ATP2A1 (Calcium-transporting ATPase) in Sus scrofa

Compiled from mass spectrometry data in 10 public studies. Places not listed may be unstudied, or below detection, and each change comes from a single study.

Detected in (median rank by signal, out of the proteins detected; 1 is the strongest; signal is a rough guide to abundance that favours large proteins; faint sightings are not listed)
* vocal fold: rank 12 of 1600 (1 study)
* fermented sausage (Sus scrofa with Lactococcus lactis): rank 24 of 1900 (1 study)
* skeletal muscle: rank 25 of 1900 (2 studies, 18 to 32)
* longissimus dorsi muscle: rank 43 of 5100 (1 study)
* left atrium: rank 65 of 5200 (1 study)
* skeletal muscle: rank 31 of 780 (1 study)
* right atrium: rank 99 of 5200 (1 study)
* left ventricle: rank 100 of 5000 (1 study)
* right ventricle: rank 130 of 5000 (1 study)
* pancreatic ductal organoids: rank 500 of 8300 (1 study)
* stomach fundus: rank 420 of 2400 (1 study)
* cecum: rank 700 of 3500 (1 study)
* stomach pylorus: rank 680 of 3000 (1 study)
* jejunum: rank 750 of 3500 (1 study)
* distal colon: rank 750 of 3200 (1 study)
* proximal colon: rank 790 of 3500 (1 study)
* ileum: rank 780 of 3300 (1 study)
* duodenum: rank 880 of 3500 (1 study)
* peripheral blood mononuclear cells: rank 1200 of 2800 (1 study)

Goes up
* 6 months vs 0 months old, large-body Lijiang pigs [longissimus dorsi muscle of large-body Lijiang pigs]: 7.1× (n=3)
* 6 months vs 0 months old, small-body Lijiang pigs [longissimus dorsi muscle of small-body Lijiang pigs]: 3.9× (n=3)